PC P-36:2

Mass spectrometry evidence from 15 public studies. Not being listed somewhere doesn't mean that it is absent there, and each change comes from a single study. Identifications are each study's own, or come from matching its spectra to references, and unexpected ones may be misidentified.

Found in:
- blood plasma (Homo sapiens) [2 studies]
- blood serum (Mus musculus) [2 studies]
- blood plasma (Canis lupus familiaris) [1 study]
- MDA-MB-468 cells (Homo sapiens) [1 study]
- SKOV3IP1 cells (Homo sapiens) [1 study]
- umbilical cord blood plasma (Homo sapiens) [1 study]
- cord blood plasma (Homo sapiens) [1 study]
- frontal cortex (Homo sapiens) [1 study]
- blood plasma (Mus musculus) [1 study]
- ear skin (Mus musculus) [1 study]
- cerebral cortex (Mus musculus) [1 study]
- feces (Mus musculus) [1 study]
- CD8+ T cells (Mus musculus) [1 study]
- cultured cells (Trypanosoma brucei brucei) [1 study]

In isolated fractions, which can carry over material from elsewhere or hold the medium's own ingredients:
- blood plasma, HDL (Homo sapiens) [1 study]
- frontal cortex, extracellular vesicles (Homo sapiens) [1 study]

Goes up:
- ear skin of mice at 10 weeks of age; Spade vs wild type at 10 weeks: 8.3-fold (n=3)

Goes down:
- blood plasma of fasted adult Beagle dogs in the tetracosactide study; tetracosactide (25 weeks) vs before treatment: 1.9-fold (n=6)
- serum of female C57BL/6J mice bearing subcutaneous tumors; low-fiber purified diet vs chow, both with anti-PD-1: 1.6-fold (n=8)